**Homo sapiens P0DOX3, Immunoglobulin delta heavy chain**

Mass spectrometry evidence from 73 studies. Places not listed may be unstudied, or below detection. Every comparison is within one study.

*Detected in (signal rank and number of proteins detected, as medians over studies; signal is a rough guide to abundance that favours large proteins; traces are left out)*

  follicular fluid | #150 of 980 (1 study)
  blood serum | #140 of 400 (13 studies, middle half 120 to 160)
  blood plasma | #140 of 350 (27 studies, middle half 120 to 160)
  exhaled breath condensate | #130 of 270 (1 study)
  exhaled breath condensate (Homo sapiens with Mycobacterium tuberculosis) | #120 of 240 (1 study)
  wound fluid | #250 of 750 (1 study)
  aqueous humor | #300 of 740 (2 studies, 300 to 310)
  nasal mucosa | #880 of 4000 (1 study)
  lymph node perfusate | #840 of 1500 (1 study)
  lung | #2100 of 7300 (2 studies)
  tumor interstitial fluid | #1200 of 2200 (1 study)
  pancreatic tumor stroma | #1200 of 1900 (1 study)
  colon | #1800 of 4600 (2 studies, 1400 to 2300)
  right atrium | #2300 of 5200 (1 study)
  right ventricle myocardium | #1700 of 2600 (1 study)
  monocytes | #1900 of 3000 (1 study)
  breast | #2900 of 7300 (1 study)
  melanoma | #3100 of 7300 (1 study)
  aortic valve | #2400 of 3800 (1 study)
  pancreatic stroma | #3000 of 5300 (1 study)
  head and neck squamous cell carcinoma tumor | #4000 of 9200 (1 study)
  liver metastasis | #3700 of 7000 (1 study)
  anterior lens capsule | #3500 of 5500 (1 study)
  ovarian tumor | #4600 of 8900 (1 study)
  medulloblastoma | #5000 of 7200 (1 study)

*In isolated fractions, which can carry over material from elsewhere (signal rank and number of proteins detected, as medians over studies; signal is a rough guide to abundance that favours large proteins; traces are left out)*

  bronchoalveolar lavage fluid, depleted of abundant proteins | #170 of 1700 (1 study)
  leukocyte- and platelet-rich fibrin, culture medium | #210 of 900 (1 study)
  blood plasma, depleted of abundant proteins | #440 of 3500 (2 studies, 300 to 590)

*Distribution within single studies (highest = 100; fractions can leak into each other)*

  fractions of blood plasma: whole 100, extracellular vesicles 68, depleted of abundant proteins 1

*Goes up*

  severe calcific aortic stenosis vs non-stenotic controls [aortic valve tissue from human patients]: 2.6-fold (n=9)
  subarachnoid hemorrhage vs control [cerebrospinal fluid from human patients]: 2.7-fold (n=4)
  reconditioning with whole blood vs decellularized [tissue-engineered human veins]: 2.8-fold (n=15)

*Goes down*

  triple-negative breast tumor vs matched adjacent non-tumor tissue [surgically resected breast tissue from patients with triple-negative breast cancer]: 5.7-fold (n=9)

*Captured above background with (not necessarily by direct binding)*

  HA-Ub-PA probe pull-down vs no-probe control [anti-HA pull-downs from human SH-SY5Y neuroblastoma cell lysates]: 2.2-fold (n=2)

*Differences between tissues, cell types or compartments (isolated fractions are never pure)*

  stroma vs tumor epithelium [Homo sapiens]: 5.4-fold higher (n=15)